**Protein composition of human CAKI-2 clear cell renal carcinoma cells (rows 1–454 of 908)**

CAKI-2 is a human cell line derived from clear cell renal cell carcinoma. Cells were synchronized at interphase, mitosis and cytokinesis, and whole-cell proteins were digested and labelled with stable-isotope dimethyl tags. This page pools all three cell-cycle stages to show the general protein content of the line.

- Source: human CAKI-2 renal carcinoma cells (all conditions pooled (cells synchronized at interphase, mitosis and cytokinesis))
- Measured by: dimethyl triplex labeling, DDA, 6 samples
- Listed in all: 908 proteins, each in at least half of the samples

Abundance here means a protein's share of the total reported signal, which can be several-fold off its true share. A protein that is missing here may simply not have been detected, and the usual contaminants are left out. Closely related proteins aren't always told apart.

VIM (Vimentin): 54000 ppm; GAPDH (Glyceraldehyde-3-phosphate dehydrogenase): 40000 ppm; PKM (Pyruvate kinase PKM): 38000 ppm; ACTG1 (Actin, cytoplasmic 2): 36000 ppm; ENO1 (Alpha-enolase): 36000 ppm; TUBA1B (Tubulin alpha-1B chain): 31000 ppm; ALDOA (Fructose-bisphosphate aldolase A): 31000 ppm; TUBB4B (Tubulin beta-4B chain): 23000 ppm; EEF1A1/EEF1A1P5 (Elongation factor 1-alpha 1): 22000 ppm; HSP90AB1 (Heat shock protein HSP 90-beta): 21000 ppm; ANXA2/ANXA2P2 (Annexin A2): 16000 ppm; HSPA8 (Heat shock cognate 71 kDa protein): 15000 ppm; AKR1B10 (Aldo-keto reductase family 1 member B10): 15000 ppm; PRDX1 (Peroxiredoxin-1): 14000 ppm; LDHA (L-lactate dehydrogenase A chain): 14000 ppm; ACTN4 (Alpha-actinin-4): 13000 ppm; TPI1 (Triosephosphate isomerase): 13000 ppm; TKT (Transketolase): 13000 ppm; PGK1 (Phosphoglycerate kinase 1): 11000 ppm; MYH9 (Myosin-9): 11000 ppm; AKR1C1 (Aldo-keto reductase family 1 member C1): 11000 ppm; LGALS1 (Galectin-1): 10000 ppm; PPIA (Peptidyl-prolyl cis-trans isomerase A): 8900 ppm; HSPD1 (60 kDa heat shock protein, mitochondrial): 8800 ppm.
UGDH (UDP-glucose 6-dehydrogenase): 8600 ppm; AKR1B1 (Aldo-keto reductase family 1 member B1): 8300 ppm; EEF2 (Elongation factor 2): 7600 ppm; TUBB (Tubulin beta chain): 7500 ppm; H2AC11/H2AC14/H2AJ/… (Histone H2A type 1): 7400 ppm; H2BC13/H2BC9/H2BC15/… (Histone H2B type 1-L): 6700 ppm; FLNA (Filamin-A): 6600 ppm; P4HB (Protein disulfide-isomerase): 6600 ppm; TALDO1 (Transaldolase): 6400 ppm; PGAM1 (Phosphoglycerate mutase 1): 6200 ppm; HSP90AA1 (Heat shock protein HSP 90-alpha): 6100 ppm; ALDH1A1 (Aldehyde dehydrogenase 1A1): 5800 ppm; AHNAK (Neuroblast differentiation-associated protein AHNAK): 5700 ppm; YWHAZ (14-3-3 protein zeta/delta): 5600 ppm; NME2 (Nucleoside diphosphate kinase B): 5100 ppm; ANXA1 (Annexin A1): 5000 ppm; NQO1 (NAD(P)H dehydrogenase [quinone] 1): 4800 ppm; SQSTM1 (Sequestosome-1): 4600 ppm; HSPE1 (10 kDa heat shock protein, mitochondrial): 4500 ppm; H3C1/H3-3A/H3C15/… (Histone H3.1): 4500 ppm; LDHB (L-lactate dehydrogenase B chain): 4500 ppm; HSPA5 (Endoplasmic reticulum chaperone BiP): 4300 ppm; ANXA4 (Annexin A4): 4200 ppm; UCHL1 (Ubiquitin carboxyl-terminal hydrolase isozyme L1): 4100 ppm.
AKR1C3 (Aldo-keto reductase family 1 member C3): 4100 ppm; TXN (Thioredoxin): 3800 ppm; CBR1 (Carbonyl reductase [NADPH] 1): 3800 ppm; CALM1 (Calmodulin): 3700 ppm; PDIA6 (Protein disulfide-isomerase A6): 3700 ppm; HSPB1 (Heat shock protein beta-1): 3600 ppm; CLIC1 (Chloride intracellular channel protein 1): 3500 ppm; S100A6 (Protein S100-A6): 3500 ppm; GPI (Glucose-6-phosphate isomerase): 3400 ppm; H4C1 (Histone H4): 3400 ppm; NCL (Nucleolin): 3300 ppm; PFN1 (Profilin-1): 3200 ppm; HSPA1A/HSPA1B (Heat shock 70 kDa protein 1A): 3200 ppm; LMNA (Prelamin-A/C): 3200 ppm; HSP90B1 (Endoplasmin): 3200 ppm; TXNRD1 (Thioredoxin reductase 1, cytoplasmic): 3100 ppm; ANXA5 (Annexin A5): 3100 ppm; G6PD (Glucose-6-phosphate 1-dehydrogenase): 3000 ppm; FLNB (Filamin-B): 3000 ppm; NPM1 (Nucleophosmin): 3000 ppm; CLTC (Clathrin heavy chain 1): 3000 ppm; CTSD (Cathepsin D): 2900 ppm; HNRNPA2B1 (Heterogeneous nuclear ribonucleoproteins A2/B1): 2800 ppm; PLEC (Plectin): 2700 ppm.
PFKP (ATP-dependent 6-phosphofructokinase, platelet type): 2700 ppm; CFL1 (Cofilin-1): 2600 ppm; MSN (Moesin): 2600 ppm; FSCN1 (Fascin): 2500 ppm; KRT8 (Keratin, type II cytoskeletal 8): 2400 ppm; CCT2 (T-complex protein 1 subunit beta): 2400 ppm; HNRNPA1/HNRNPA1L2 (Heterogeneous nuclear ribonucleoprotein A1): 2300 ppm; SFN (14-3-3 protein sigma): 2300 ppm; YWHAE (14-3-3 protein epsilon): 2300 ppm; HNRNPK (Heterogeneous nuclear ribonucleoprotein K): 2200 ppm; PDIA3 (Protein disulfide-isomerase A3): 2200 ppm; MDH1 (Malate dehydrogenase, cytoplasmic): 2100 ppm; RPS3A (Small ribosomal subunit protein eS1): 2000 ppm; PCBP1 (Poly(rC)-binding protein 1): 1900 ppm; RPS8 (Small ribosomal subunit protein eS8): 1800 ppm; EEF1G (Elongation factor 1-gamma): 1800 ppm; ACTA1/ACTC1/ACTA2/… (Actin, alpha skeletal muscle): 1800 ppm; CCT3 (T-complex protein 1 subunit gamma): 1800 ppm; CCT6A (T-complex protein 1 subunit zeta): 1700 ppm; NONO (Non-POU domain-containing octamer-binding protein): 1700 ppm; SOD1 (Superoxide dismutase [Cu-Zn]): 1700 ppm; HNRNPU (Heterogeneous nuclear ribonucleoprotein U): 1700 ppm; MYL6 (Myosin light polypeptide 6): 1700 ppm; GLS (Glutaminase kidney isoform, mitochondrial): 1700 ppm.
RPLP1 (Large ribosomal subunit protein P1): 1600 ppm; RAN (GTP-binding nuclear protein Ran): 1600 ppm; HSPA9 (Stress-70 protein, mitochondrial): 1600 ppm; EIF4A1 (Eukaryotic initiation factor 4A-I): 1600 ppm; TUBB8 (Tubulin beta-8 chain): 1600 ppm; GSR (Glutathione reductase, mitochondrial): 1600 ppm; MDH2 (Malate dehydrogenase, mitochondrial): 1600 ppm; H1-4/H1-2/H1-3 (Histone H1.4): 1500 ppm; CCT7 (T-complex protein 1 subunit eta): 1500 ppm; STAT1 (Signal transducer and activator of transcription 1-alpha/beta): 1500 ppm; SPTBN1 (Spectrin beta chain, non-erythrocytic 1): 1500 ppm; CCT8 (T-complex protein 1 subunit theta): 1400 ppm; PA2G4 (Proliferation-associated protein 2G4): 1400 ppm; RPS2 (Small ribosomal subunit protein uS5): 1400 ppm; PPIB (Peptidyl-prolyl cis-trans isomerase B): 1400 ppm; RACK1 (Small ribosomal subunit protein RACK1): 1400 ppm; CCT4 (T-complex protein 1 subunit delta): 1400 ppm; RPSA (Small ribosomal subunit protein uS2): 1400 ppm; MVP (Major vault protein): 1400 ppm; RPLP2 (Large ribosomal subunit protein P2): 1400 ppm; RPLP0/RPLP0P6 (Large ribosomal subunit protein uL10): 1400 ppm; PTBP1 (Polypyrimidine tract-binding protein 1): 1400 ppm; PSMA5 (Proteasome subunit alpha type-5): 1300 ppm; VDAC1 (Non-selective voltage-gated ion channel VDAC1): 1300 ppm.
TAGLN2 (Transgelin-2): 1300 ppm; TRIM28 (Transcription intermediary factor 1-beta): 1300 ppm; ALDOC (Fructose-bisphosphate aldolase C): 1300 ppm; CALR (Calreticulin): 1300 ppm; PEBP1 (Phosphatidylethanolamine-binding protein 1): 1200 ppm; HNRNPH1 (Heterogeneous nuclear ribonucleoprotein H): 1200 ppm; ATP5F1B (ATP synthase F(1) complex subunit beta, mitochondrial): 1200 ppm; TUBA1A/TUBA3E (Tubulin alpha-1A chain): 1200 ppm; RPL4 (Large ribosomal subunit protein uL4): 1100 ppm; EEF1D (Elongation factor 1-delta): 1100 ppm; DDX5 (Probable ATP-dependent RNA helicase DDX5): 1100 ppm; TCP1 (T-complex protein 1 subunit alpha): 1100 ppm; PRDX6 (Peroxiredoxin-6): 1100 ppm; YWHAQ (14-3-3 protein theta): 1100 ppm; RPL6 (Large ribosomal subunit protein eL6): 1100 ppm; ATP5F1A (ATP synthase F(1) complex subunit alpha, mitochondrial): 1100 ppm; SFPQ (Splicing factor, proline- and glutamine-rich): 1100 ppm; XRCC5 (X-ray repair cross-complementing protein 5): 1100 ppm; VCP (Transitional endoplasmic reticulum ATPase): 1100 ppm; RPL3 (Large ribosomal subunit protein uL3): 1100 ppm; HNRNPD (Heterogeneous nuclear ribonucleoprotein D0): 1000 ppm; PTGES3 (Prostaglandin E synthase 3): 1000 ppm; RPL7A (Large ribosomal subunit protein eL8): 1000 ppm; PGD (6-phosphogluconate dehydrogenase, decarboxylating): 1000 ppm.
RPS27A/UBC/UBB/… (Ubiquitin-ribosomal protein eS31 fusion protein): 1000 ppm; EZR (Ezrin): 1000 ppm; CCT5 (T-complex protein 1 subunit epsilon): 990 ppm; KRT18 (Keratin, type I cytoskeletal 18): 990 ppm; RPL9 (Large ribosomal subunit protein uL6): 980 ppm; RPL7 (Large ribosomal subunit protein uL30): 970 ppm; SRSF3 (Serine/arginine-rich splicing factor 3): 970 ppm; FABP5 (Fatty acid-binding protein 5): 970 ppm; EIF5A/EIF5A2/EIF5AL1 (Eukaryotic translation initiation factor 5A-1): 950 ppm; RPL8 (Large ribosomal subunit protein uL2): 940 ppm; GLUD1/GLUD2 (Glutamate dehydrogenase 1, mitochondrial): 930 ppm; RPL12 (Large ribosomal subunit protein uL11): 920 ppm; VCL (Vinculin): 900 ppm; AHCY (Adenosylhomocysteinase): 900 ppm; ECH1 (Delta(3,5)-Delta(2,4)-dienoyl-CoA isomerase, mitochondrial): 880 ppm; NAP1L1 (Nucleosome assembly protein 1-like 1): 870 ppm; AKR1D1 (Aldo-keto reductase family 1 member D1): 870 ppm; GFPT1 (Glutamine--fructose-6-phosphate aminotransferase [isomerizing] 1): 860 ppm; PCNA (Proliferating cell nuclear antigen): 860 ppm; RPL13 (Large ribosomal subunit protein eL13): 860 ppm; KPNB1 (Importin subunit beta-1): 860 ppm; ANXA7 (Annexin A7): 850 ppm; GANAB (Neutral alpha-glucosidase AB): 850 ppm; XRCC6 (X-ray repair cross-complementing protein 6): 850 ppm.
PHB1 (Prohibitin 1): 850 ppm; WDR1 (WD repeat-containing protein 1): 850 ppm; CAP1 (Adenylyl cyclase-associated protein 1): 850 ppm; HNRNPA3 (Heterogeneous nuclear ribonucleoprotein A3): 840 ppm; PDXK (Pyridoxal kinase): 840 ppm; DPYSL3 (Dihydropyrimidinase-related protein 3): 840 ppm; ACLY (ATP-citrate synthase): 830 ppm; CAPG (Macrophage-capping protein): 810 ppm; CANX (Calnexin): 810 ppm; PTMA (Prothymosin alpha): 790 ppm; RPS6 (Small ribosomal subunit protein eS6): 780 ppm; PRDX3 (Thioredoxin-dependent peroxide reductase, mitochondrial): 780 ppm; DSTN (Destrin): 770 ppm; PSMA1 (Proteasome subunit alpha type-1): 770 ppm; DARS1 (Aspartate--tRNA ligase, cytoplasmic): 760 ppm; YWHAB (14-3-3 protein beta/alpha): 760 ppm; TPM4 (Tropomyosin alpha-4 chain): 760 ppm; HMGB1 (High mobility group protein B1): 760 ppm; S100A11 (Protein S100-A11): 750 ppm; RPL22 (Large ribosomal subunit protein eL22): 750 ppm; RPS11 (Small ribosomal subunit protein uS17): 740 ppm; RPS4X (Small ribosomal subunit protein eS4, X isoform): 740 ppm; HNRNPM (Heterogeneous nuclear ribonucleoprotein M): 740 ppm; FASN (Fatty acid synthase): 720 ppm.
HNRNPL (Heterogeneous nuclear ribonucleoprotein L): 720 ppm; RPL27A (Large ribosomal subunit protein uL15): 710 ppm; TXNDC5 (Thioredoxin domain-containing protein 5): 700 ppm; ST13/ST13P4/ST13P5 (Hsc70-interacting protein): 690 ppm; HNRNPC (Heterogeneous nuclear ribonucleoproteins C1/C2): 680 ppm; RPS7 (Small ribosomal subunit protein eS7): 680 ppm; MAPRE1 (Microtubule-associated protein RP/EB family member 1): 670 ppm; RPL30 (Large ribosomal subunit protein eL30): 670 ppm; PDIA4 (Protein disulfide-isomerase A4): 660 ppm; PPP1CB (Serine/threonine-protein phosphatase PP1-beta catalytic subunit): 660 ppm; ATIC (Bifunctional purine biosynthesis protein ATIC): 660 ppm; RPL10/RPL10L (Large ribosomal subunit protein uL16): 650 ppm; GCLM (Glutamate--cysteine ligase regulatory subunit): 650 ppm; RPS14 (Small ribosomal subunit protein uS11): 640 ppm; PSAP (Prosaposin): 640 ppm; RPS3 (Small ribosomal subunit protein uS3): 640 ppm; CRYZ (Quinone oxidoreductase): 630 ppm; HSPH1 (Heat shock protein 105 kDa): 630 ppm; RPS25 (Small ribosomal subunit protein eS25): 620 ppm; PALLD (Palladin): 620 ppm; LASP1 (LIM and SH3 domain protein 1): 610 ppm; SET/SETSIP (Protein SET): 600 ppm; H2BC3/H2BC21/H2BC17/… (Histone H2B type 1-B): 600 ppm; SEPTIN9 (Septin-9): 590 ppm.
VDAC2 (Non-selective voltage-gated ion channel VDAC2): 590 ppm; ACTR3 (Actin-related protein 3): 590 ppm; CAND1 (Cullin-associated NEDD8-dissociated protein 1): 580 ppm; CD44 (CD44 antigen): 580 ppm; RPS18 (Small ribosomal subunit protein uS13): 570 ppm; FUBP1 (Far upstream element-binding protein 1): 570 ppm; CS (Citrate synthase, mitochondrial): 560 ppm; STIP1 (Stress-induced-phosphoprotein 1): 550 ppm; SRSF7 (Serine/arginine-rich splicing factor 7): 550 ppm; RPL31 (Large ribosomal subunit protein eL31): 550 ppm; TUBA1C (Tubulin alpha-1C chain): 540 ppm; DNAH17 (Dynein axonemal heavy chain 17): 540 ppm, seen in 3 of 6; PSMA7/PSMA8 (Proteasome subunit alpha type-7): 540 ppm; RPL18 (Large ribosomal subunit protein eL18): 540 ppm; RPL5 (Large ribosomal subunit protein uL18): 540 ppm; RPL23 (Large ribosomal subunit protein uL14): 530 ppm; SYNCRIP (Heterogeneous nuclear ribonucleoprotein Q): 530 ppm; YWHAG (14-3-3 protein gamma): 530 ppm; HINT1 (Adenosine 5'-monophosphoramidase HINT1): 530 ppm; CACYBP (Calcyclin-binding protein): 530 ppm; UBA1 (Ubiquitin-like modifier-activating enzyme 1): 520 ppm; RPL10A (Large ribosomal subunit protein uL1): 520 ppm; SLC3A2 (Amino acid transporter heavy chain SLC3A2): 520 ppm; HNRNPF (Heterogeneous nuclear ribonucleoprotein F): 510 ppm.
RARS1 (Arginine--tRNA ligase, cytoplasmic): 510 ppm; RPS20 (Small ribosomal subunit protein uS10): 500 ppm; PABPC1 (Polyadenylate-binding protein 1): 500 ppm; TUFM (Elongation factor Tu, mitochondrial): 500 ppm; PPP2R1A (Serine/threonine-protein phosphatase 2A 65 kDa regulatory subunit A alpha isoform): 500 ppm; YWHAH (14-3-3 protein eta): 490 ppm; NUDC (Nuclear migration protein nudC): 490 ppm; PHB2 (Prohibitin-2): 490 ppm; RPL13A/RPL13AP3 (Large ribosomal subunit protein uL13): 490 ppm; RNH1 (Ribonuclease inhibitor): 480 ppm; PSME1 (Proteasome activator complex subunit 1): 480 ppm; SPTAN1 (Spectrin alpha chain, non-erythrocytic 1): 480 ppm; ERP29 (Endoplasmic reticulum resident protein 29): 480 ppm; GDI2 (Rab GDP dissociation inhibitor beta): 470 ppm; DHX9 (ATP-dependent RNA helicase A): 470 ppm; EPRS1 (Bifunctional glutamate/proline--tRNA ligase): 470 ppm; RPS12 (Small ribosomal subunit protein eS12): 460 ppm; CA2 (Carbonic anhydrase 2): 460 ppm; RPL27 (Large ribosomal subunit protein eL27): 460 ppm; DPYSL2 (Dihydropyrimidinase-related protein 2): 460 ppm; RPL32 (Large ribosomal subunit protein eL32): 460 ppm; YBX1 (Y-box-binding protein 1): 460 ppm; RPL14 (Large ribosomal subunit protein eL14): 460 ppm; HNRNPAB (Heterogeneous nuclear ribonucleoprotein A/B): 460 ppm.
RPL29 (Large ribosomal subunit protein eL29): 460 ppm; KPNA2 (Importin subunit alpha-1): 450 ppm; MATR3 (Matrin-3): 450 ppm; RPL21 (Large ribosomal subunit protein eL21): 450 ppm; BLVRB (Flavin reductase (NADPH)): 450 ppm; NUDT5 (ADP-sugar pyrophosphatase): 450 ppm; IQGAP1 (Ras GTPase-activating-like protein IQGAP1): 450 ppm; TMSB10 (Thymosin beta-10): 450 ppm; DDX39B (Spliceosome RNA helicase DDX39B): 450 ppm; HSPA4 (Heat shock 70 kDa protein 4): 440 ppm; HSP90AB2P (Putative heat shock protein HSP 90-beta 2): 440 ppm; GOT1 (Aspartate aminotransferase, cytoplasmic): 430 ppm; ANP32A (Acidic leucine-rich nuclear phosphoprotein 32 family member A): 430 ppm; RAB1A/RAB1B (Ras-related protein Rab-1A): 430 ppm; ESD (S-formylglutathione hydrolase): 430 ppm; RPL15 (Large ribosomal subunit protein eL15): 430 ppm; MYL12A/MYL12B (Myosin regulatory light chain 12A): 430 ppm; RPL11 (Large ribosomal subunit protein uL5): 420 ppm; SFXN1 (Sideroflexin-1): 420 ppm; KRT19 (Keratin, type I cytoskeletal 19): 420 ppm; TPT1 (Translationally-controlled tumor protein): 410 ppm; RPS9 (Small ribosomal subunit protein uS4): 410 ppm; MTHFD1 (C-1-tetrahydrofolate synthase, cytoplasmic): 410 ppm; PSMA6 (Proteasome subunit alpha type-6): 400 ppm.
RPS13 (Small ribosomal subunit protein uS15): 400 ppm; SEPTIN7 (Septin-7): 400 ppm; RANBP1 (Ran-specific GTPase-activating protein): 390 ppm; PAICS (Bifunctional phosphoribosylaminoimidazole carboxylase/phosphoribosylaminoimidazole succinocarboxamide synthetase): 390 ppm; LMNB1 (Lamin-B1): 390 ppm; PDZK1/PDZK1P1 (Na(+)/H(+) exchange regulatory cofactor NHE-RF3): 390 ppm; IMPDH2 (Inosine-5'-monophosphate dehydrogenase 2): 390 ppm; BOLA2 (BolA-like protein 2): 390 ppm; RPS21 (Small ribosomal subunit protein eS21): 390 ppm; PSMA4 (Proteasome subunit alpha type-4): 390 ppm; DDT/DDTL (D-dopachrome decarboxylase): 380 ppm; CAPZA1 (F-actin-capping protein subunit alpha-1): 380 ppm; COTL1 (Coactosin-like protein): 370 ppm; CBX3 (Chromobox protein homolog 3): 370 ppm; PRDX5 (Peroxiredoxin-5, mitochondrial): 370 ppm; MAP1B (Microtubule-associated protein 1B): 370 ppm; GART (Trifunctional purine biosynthetic protein adenosine-3): 360 ppm; PYGB (Glycogen phosphorylase, brain form): 360 ppm; POLRMT (DNA-directed RNA polymerase, mitochondrial): 360 ppm, seen in 3 of 6; DYNC1H1 (Cytoplasmic dynein 1 heavy chain 1): 360 ppm; PPIF (Peptidyl-prolyl cis-trans isomerase F, mitochondrial): 360 ppm; SEPTIN2 (Septin-2): 360 ppm; TGM2 (Protein-glutamine gamma-glutamyltransferase 2): 350 ppm; TPM3 (Tropomyosin alpha-3 chain): 350 ppm.
APRT (Adenine phosphoribosyltransferase): 350 ppm; ITGB1 (Integrin beta-1): 350 ppm; SRI (Sorcin): 350 ppm; EEF1B2 (Elongation factor 1-beta): 350 ppm; RPS17 (Small ribosomal subunit protein eS17): 350 ppm; CDC42 (Cell division control protein 42 homolog): 340 ppm; PSMC2 (26S proteasome regulatory subunit 7): 340 ppm; SND1 (Staphylococcal nuclease domain-containing protein 1): 340 ppm; CAPZB (F-actin-capping protein subunit beta): 340 ppm; RTCB (RNA-splicing ligase RtcB homolog): 340 ppm; SHMT2 (Serine hydroxymethyltransferase, mitochondrial): 330 ppm; CTTN (Src substrate cortactin): 330 ppm; HMGA1 (High mobility group protein HMG-I/HMG-Y): 330 ppm; TP53I3 (Quinone oxidoreductase PIG3): 330 ppm; CSE1L (Exportin-2): 330 ppm; RPS28 (Small ribosomal subunit protein eS28): 330 ppm; APEX1 (DNA repair nuclease/redox regulator APEX1): 330 ppm; RPL36AL/RPL36A (Ribosomal protein eL42-like): 320 ppm; TFRC (Transferrin receptor protein 1): 320 ppm; SLC25A5 (ADP/ATP translocase 2): 320 ppm; EIF3B (Eukaryotic translation initiation factor 3 subunit B): 320 ppm; RPL28 (Large ribosomal subunit protein eL28): 320 ppm; TPD52L2 (Tumor protein D54): 310 ppm; RPL34 (Large ribosomal subunit protein eL34): 310 ppm.
FKBP4 (Peptidyl-prolyl cis-trans isomerase FKBP4): 310 ppm; ARHGDIA (Rho GDP-dissociation inhibitor 1): 310 ppm; RPL24 (Large ribosomal subunit protein eL24): 310 ppm; DDX3X/DDX3Y (ATP-dependent RNA helicase DDX3X): 300 ppm; RPS16 (Small ribosomal subunit protein uS9): 300 ppm; RUVBL1 (RuvB-like 1): 300 ppm; ECI1 (Enoyl-CoA delta isomerase 1, mitochondrial): 300 ppm; RPS10/RPS10P5 (Small ribosomal subunit protein eS10): 290 ppm; FAH (Fumarylacetoacetase): 290 ppm; HADHA (Trifunctional enzyme subunit alpha, mitochondrial): 290 ppm; MAT2A (S-adenosylmethionine synthase isoform type-2): 280 ppm; RAB7A (Ras-related protein Rab-7a): 280 ppm; FKBP3 (Peptidyl-prolyl cis-trans isomerase FKBP3): 280 ppm; RCN1 (Reticulocalbin-1): 270 ppm; AKR1C2 (Aldo-keto reductase family 1 member C2): 270 ppm, seen in 4 of 6; PSMB3 (Proteasome subunit beta type-3): 270 ppm; SRP14 (Signal recognition particle 14 kDa protein): 270 ppm; RPS23 (Small ribosomal subunit protein uS12): 260 ppm; SUB1 (Activated RNA polymerase II transcriptional coactivator p15): 260 ppm; BANF1 (Barrier-to-autointegration factor): 260 ppm; RTN4 (Reticulon-4): 260 ppm; PAK2 (Serine/threonine-protein kinase PAK 2): 260 ppm; ACOT13 (Acyl-coenzyme A thioesterase 13): 260 ppm; GSS (Glutathione synthetase): 260 ppm.
TUBB6 (Tubulin beta-6 chain): 260 ppm; NME1 (Nucleoside diphosphate kinase A): 260 ppm; ENO2 (Gamma-enolase): 260 ppm; RPL37A (Large ribosomal subunit protein eL43): 260 ppm; EEF1A2 (Elongation factor 1-alpha 2): 260 ppm; GLO1 (Lactoylglutathione lyase): 250 ppm; LRRC59 (Leucine-rich repeat-containing protein 59): 250 ppm; ECHS1 (Enoyl-CoA hydratase, mitochondrial): 240 ppm, seen in 5 of 6; ARPC1B (Actin-related protein 2/3 complex subunit 1B): 240 ppm; MACROH2A1 (Core histone macro-H2A.1): 240 ppm; MCM7 (DNA replication licensing factor MCM7): 240 ppm; RAB10 (Ras-related protein Rab-10): 240 ppm; JPT1 (Jupiter microtubule associated homolog 1): 240 ppm; RPS5 (Small ribosomal subunit protein uS7): 240 ppm; VARS1 (Valine--tRNA ligase): 240 ppm; RBMX/RBMXL1 (RNA-binding motif protein, X chromosome): 230 ppm; PACSIN2 (Protein kinase C and casein kinase substrate in neurons protein 2): 230 ppm; RPL23A (Large ribosomal subunit protein uL23): 230 ppm; PLOD2 (Procollagen-lysine,2-oxoglutarate 5-dioxygenase 2): 230 ppm; HNRNPUL1 (Heterogeneous nuclear ribonucleoprotein U-like protein 1): 230 ppm; PLIN3 (Perilipin-3): 230 ppm; ARF4 (ADP-ribosylation factor 4): 230 ppm; KHDRBS1 (KH domain-containing, RNA-binding, signal transduction-associated protein 1): 220 ppm; AP2B1 (AP-2 complex subunit beta): 220 ppm.
CAD (Multifunctional protein CAD): 220 ppm; DDX1 (ATP-dependent RNA helicase DDX1): 220 ppm; SRSF1 (Serine/arginine-rich splicing factor 1): 220 ppm; ALDH9A1 (4-trimethylaminobutyraldehyde dehydrogenase): 220 ppm; MCM3 (DNA replication licensing factor MCM3): 220 ppm; SNRPB/SNRPN (Small nuclear ribonucleoprotein-associated proteins B and B'): 220 ppm; VPS35 (Vacuolar protein sorting-associated protein 35): 210 ppm; AARS1 (Alanine--tRNA ligase, cytoplasmic): 210 ppm; RPL17 (Large ribosomal subunit protein uL22): 210 ppm; S100A10 (Protein S100-A10): 210 ppm, seen in 4 of 6; NEDD8 (Ubiquitin-like protein NEDD8): 210 ppm; CALU (Calumenin): 210 ppm; KTN1 (Kinectin): 200 ppm; RCC2 (Protein RCC2): 200 ppm; EIF2S3/EIF2S3B (Eukaryotic translation initiation factor 2 subunit 3): 200 ppm; PRKCSH (Glucosidase 2 subunit beta): 200 ppm; MT2A/MT1X/MT1G (Metallothionein-2): 200 ppm, seen in 4 of 6; PGLS (6-phosphogluconolactonase): 200 ppm; NASP (Nuclear autoantigenic sperm protein): 200 ppm; U2AF2 (Splicing factor U2AF 65 kDa subunit): 200 ppm; JPT2 (Jupiter microtubule associated homolog 2): 200 ppm; EIF6 (Eukaryotic translation initiation factor 6): 200 ppm; PSMA2 (Proteasome subunit alpha type-2): 190 ppm; NAMPT (Nicotinamide phosphoribosyltransferase): 190 ppm.
NFKB2 (Nuclear factor NF-kappa-B p100 subunit): 190 ppm, seen in 3 of 6; HLA-A/HLA-C (HLA class I histocompatibility antigen, A alpha chain): 190 ppm; PCBP2/PCBP3 (Poly(rC)-binding protein 2): 190 ppm; CAVIN1 (Caveolae-associated protein 1): 190 ppm; PFN2 (Profilin-2): 190 ppm; PRKCI (Protein kinase C iota type): 190 ppm; UBA2 (SUMO-activating enzyme subunit 2): 190 ppm; PSMA3 (Proteasome subunit alpha type-3): 190 ppm; PSMB4 (Proteasome subunit beta type-4): 190 ppm; USP5 (Ubiquitin carboxyl-terminal hydrolase 5): 190 ppm; FUS (RNA-binding protein FUS): 190 ppm; SSB (Lupus La protein): 190 ppm; AIMP1 (Aminoacyl tRNA synthase complex-interacting multifunctional protein 1): 190 ppm; RPS26/RPS26P11 (Small ribosomal subunit protein eS26): 190 ppm; UBE2L3 (Ubiquitin-conjugating enzyme E2 L3): 180 ppm; NSFL1C (NSFL1 cofactor p47): 180 ppm; ARPC5 (Actin-related protein 2/3 complex subunit 5): 180 ppm; SUMO2/SUMO3/SUMO4 (Small ubiquitin-related modifier 2): 180 ppm; PSMB7 (Proteasome subunit beta type-7): 180 ppm; ADH5 (Alcohol dehydrogenase class-3): 180 ppm; DYNLL1/DYNLL2 (Dynein light chain 1, cytoplasmic): 180 ppm; PSMC4 (26S proteasome regulatory subunit 6B): 180 ppm; RPL35 (Large ribosomal subunit protein uL29): 180 ppm; TXNL1 (Thioredoxin-like protein 1): 180 ppm.
PSMB1 (Proteasome subunit beta type-1): 180 ppm; BSG (Basigin): 180 ppm; GRN (Progranulin): 170 ppm; TPD52 (Tumor protein D52): 170 ppm; ACTR2 (Actin-related protein 2): 170 ppm; PSMB6 (Proteasome subunit beta type-6): 170 ppm; PSMC5 (26S proteasome regulatory subunit 8): 170 ppm; SERPINH1 (Serpin H1): 170 ppm; ASPH (Aspartyl/asparaginyl beta-hydroxylase): 170 ppm; TNPO1 (Transportin-1): 170 ppm; SRSF2 (Serine/arginine-rich splicing factor 2): 170 ppm; CLTA (Clathrin light chain A): 170 ppm; KYNU (Kynureninase): 170 ppm; ACTN1 (Alpha-actinin-1): 170 ppm, seen in 3 of 6; EIF4H (Eukaryotic translation initiation factor 4H): 170 ppm; IDH1 (Isocitrate dehydrogenase [NADP] cytoplasmic): 170 ppm; MCM6 (DNA replication licensing factor MCM6): 160 ppm; ALYREF (THO complex subunit 4): 160 ppm; RPL19 (Large ribosomal subunit protein eL19): 160 ppm; PRDX4 (Peroxiredoxin-4): 160 ppm; HEBP1 (Heme-binding protein 1): 160 ppm; MARS1 (Methionine--tRNA ligase, cytoplasmic): 160 ppm.

Vimentin leads the list, as expected for renal carcinoma cells of mesenchymal character, and glycolytic enzymes such as GAPDH, pyruvate kinase, enolase and aldolase are abundant. Several aldo-keto reductases (AKR1B10, AKR1C1, AKR1B1, AKR1C3) rank high alongside NQO1, a pattern typical of an active oxidative-stress (NRF2-type) response program.